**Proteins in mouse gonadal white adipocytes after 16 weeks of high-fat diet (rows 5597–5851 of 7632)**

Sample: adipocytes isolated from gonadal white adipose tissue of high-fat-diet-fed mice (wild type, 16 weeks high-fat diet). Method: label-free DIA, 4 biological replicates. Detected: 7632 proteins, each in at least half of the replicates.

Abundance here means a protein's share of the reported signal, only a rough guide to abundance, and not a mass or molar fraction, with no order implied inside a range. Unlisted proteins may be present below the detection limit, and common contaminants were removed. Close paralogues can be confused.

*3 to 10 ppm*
Aamdc [Q8R0P4]
Aasdhppt [Q9CQF6]
Acd [Q5EE38]
Adam23 [Q9R1V7]
Adgb [G3UZ78]
Adnp [Q9Z103]
Afg2b [A0A7N9VSG0]
Aldh1a3 [Q9JHW9]
Anapc5 [Q8BTZ4]
Anapc7 [Q9WVM3]
Ankib1 [Q6ZPS6]
Ankmy2 [Q3TPE9]
Ankrd46 [Q8BTZ5]
Ap4m1 [Q9JKC7]
Armh3 [Q6PD19]
Atf7ip [Q7TT18]
Atp13a2 [Q9CTG6]
Atxn1l [P0C7T6]
B3galt6 [Q91Z92]
B4galnt1 [Q09200]
B4galt7 [Q8R087]
Bcar1 [Q61140]
Bcr [Q6PAJ1]
Bin3 [Q9JI08]
Bms1 [Q6PGF5]
Brap [Q99MP8]
Brpf1 [B2RRD7]
C3ar1 [O09047]
C6 [E9Q6D8]
C7 [D3YXF5]
Cav3 [P51637]
Cc2d2b [A0A286YDU8]
Ccdc86 [Q9JJ89]
Ccdc88b [Q4QRL3]
Ccpg1 [Q640L3]
Cdk14 [O35495]
Cdk2ap1 [O35207]
Cdnf [Q8CC36]
Cetn2 [Q9R1K9]
Cetn3 [O35648]
Chm [Q9QXG2]
Cic [Q924A2]
Cldnd1 [Q9CQX5]
Cnot11 [Q9CWN7]
Cnst [Q8CBC4]
Coq10b [Q3THF9]
Cr1l [A0A0A6YXN9]
Crlf2 [Q8CII9]
Crybg3 [A0A338P6N4]
Csnk1g1 [Q8BTH8]
Cuedc2 [Q9CXX9]
Dapk3 [O54784]
Daxx [O35613]
Dbr1 [Q923B1]
Dcaf13 [Q6PAC3]
Dcun1d2 [Q8BZJ7]
Ddx20 [Q9JJY4]
Ddx55 [Q6ZPL9]
Dipk1a [Q9D6I7]
Dipk1b [Q99ML4]
Dipk2a [Q3USZ8]
Dnaaf9 [Q7TT23]
Dnajb9 [Q9QYI6]
Dohh [Q99LN9]
Dse [Q8BLI4]
Ear6 [Q923L7]
Eif4e2 [Q8BMB3]
Eif4g3 [A0A0N4SVL0]
Eml1 [Q05BC3]
Eri1 [Q7TMF2]
Exosc1 [Q9DAA6]
Fam76b [Q80XP8]
Ferry3 [Q91YN0]
Fos [P01101]
Fuca2 [Q99KR8]
Fut8 [Q9WTS2]
Fzd4 [Q61088]
Gab2 [Q9Z1S8]
Gabarapl1 [Q8R3R8]
Garre1 [Q8C5X1]
Gba2 [Q69ZF3]
Gemin5 [Q8BX17]
Glt8d1 [Q6NSU3]
Gmeb2 [P58929]
Grtp1 [Q9D3N8]
Heg1 [E9Q7X6]
Hmg20a [Q9DC33]
Hps5 [P59438]
Hykk [Q5U5V2]
Iap [P03975]
Ift70a1 [Q99J38]
Igkv13-85 [A0A075B666]
Imp3 [Q921Y2]
Ino80 [Q6ZPV2]
Ints4 [Q8CIM8]
Ints5 [Q8CHT3]
Ipo13 [Q8K0C1]
Irf9 [Q61179]
Itga4 [Q00651]
Itpr3 [P70227]
Itprid2 [Q922B9]
Jam2 [Q9JI59]
Jcad [Q5DTX6]
Kcmf1 [Q80UY2]
Kctd17 [E0CYQ0]
Kif3b [Q61771]
Kntc1 [Q8C3Y4]
Krr1 [Q8BGA5]
Lama3 [Q61789]
Llgl1 [Q80Y17]
Llph [Q9D945]
Lst1 [O08843]
Mad1l1 [Q9WTX8]
Map4k5 [Q8BPM2]
Mark3 [Q03141]
Mars2 [Q499X9]
Mbd3 [Q9Z2D8]
Med22 [Q62276]
Med30 [Q9CQI9]
Megf9 [Q8BH27]
Mettl13 [Q91YR5]
Mettl16 [Q9CQG2]
Micall2 [Q3TN34]
Mon1a [Q6PDG8]
Morf4l1 [P60762]
Mrgbp [Q9DAT2]
Mrnip [F6S5X0]
Mrpl27 [Q99N92]
Mrpl30 [Q9D7N6]
Mrpl55 [Q9CZ83]
Msh2 [P43247]
Mul1 [Q8VCM5]
Myo10 [F8VQB6]
Myo19 [Q5SV80]
Myo9b [A0A1D5RLD1]
Mzt1 [Q8BUR9]
Naa30 [Q8CES0]
Naa80 [Q9R123]
Naip2 [Q9QUK4]
Nat8l [Q3UGX3]
Ncapg [E9PWG6]
Nedd1 [P33215]
Negr1 [Q80Z24]
Nfam1 [Q8R4V1]
Nfxl1 [E9Q8I7]
Nfyb [P63139]
Nme4 [Q9WV84]
Nob1 [Q8BW10]
Nop9 [Q8BMC4]
Nosip [Q9D6T0]
Nrbf2 [Q8VCQ3]
Oma1 [Q9D8H7]
Ophn1 [Q99J31]
Orm1 [Q60590]
Pars2 [Q8CFI5]
Paxbp1 [P58501]
Pdcd2 [P46718]
Pggt1b [Q8BUY9]
Phaf1 [Q922R1]
Phax [Q9JJT9]
Phykpl [Q8R1K4]
Pik3r5 [Q5SW28]
Plcl2 [Q8K394]
Pld1 [Q9Z280]
Plekha1 [Q8BUL6]
Plekhm2 [Q80TQ5]
Pold3 [Q9EQ28]
Polr1d [P97304]
Polr2m [A0A3B2WBC6]
Pomgnt1 [Q91X88]
Pomp [Q9CQT5]
Ppip5k2 [Q6ZQB6]
Ppp6c [Q9CQR6]
Ppwd1 [Q8CEC6]
Prdm16 [A2A935]
Prkx [Q922R0]
Ptcd2 [Q8R3K3]
Pus1 [Q9WU56]
Pxk [Q8BX57]
Q9D937
Qsox1 [Q8BND5]
Ramac [Q9CQY2]
Rapgef1 [A0A5F8MPI9]
Rb1cc1 [Q9ESK9]
Rchy1 [Q9CR50]
Rcor1 [Q8CFE3]
Ripk2 [P58801]
Rnaseh2b [Q80ZV0]
Rnf123 [Q5XPI3]
Rnf214 [Q8BFU3]
Rnf25 [Q9QZR0]
Rogdi [Q3TDK6]
Rrp1b [Q91YK2]
Rubcn [Q80U62]
Rxra [P28700]
Saa4 [P31532]
Scaf11 [A0A2I3BQU5]
Scaf4 [Q7TSH6]
Sdf4 [Q61112]
Selenov [D3YXG1]
Sgtb [Q8VD33]
Sh2b1 [Q91ZM2]
Sharpin [Q91WA6]
Shmt1 [P50431]
Sik2 [Q8CFH6]
Sike1 [Q9CPR7]
Slamf7 [Q8BHK6]
Slc15a3 [Q8BPX9]
Slc17a5 [Q8BN82]
Slc20a2 [Q80UP8]
Slc2a8 [Q9JIF3]
Slc38a9 [Q8BGD6]
Slc4a4 [O88343]
Smg8 [Q8VE18]
Smug1 [Q6P5C5]
Snx14 [Q8BHY8]
Snx19 [Q6P4T1]
Sqle [P52019]
Stk11ip [Q3TAA7]
Stxbp6 [Q8R3T5]
Susd2 [Q9DBX3]
Szrd1 [Q6NXN1]
Tab1 [Q8CF89]
Tank [P70347]
Tbc1d7 [Q9D0K0]
Tfe3 [Q64092]
Thoc7 [Q7TMY4]
Tmed8 [Q3UHI4]
Tmem164 [Q6PHN7]
Tmem186 [Q9CR76]
Tnip2 [Q99JG7]
Trim16 [Q99PP9]
Trim65 [Q8BFW4]
Trip6 [Q9Z1Y4]
Tsc22d4 [Q9EQN3]
Tsen34 [Q8BMZ5]
Ttc13 [A0A1L1SSC7]
Txlng [Q8BHN1]
Ube2j2 [Q6P073]
Ubr1 [O70481]
Uhrf2 [Q7TMI3]
Usf1 [Q61069]
Usf2 [Q64705]
Usp16 [Q99LG0]
Vps8 [Q0P5W1]
Wdfy2 [Q8BUB4]
Wdr24 [Q8CFJ9]
Wdr74 [Q8VCG3]
Wdsub1 [Q9D0I6]
Wtap [Q9ER69]
Xiap [Q60989]
Zbtb20 [Q8K0L9]
Zmat2 [Q9CPW7]
Zmynd8 [A2A485]
Zyg11b [Q3UFS0]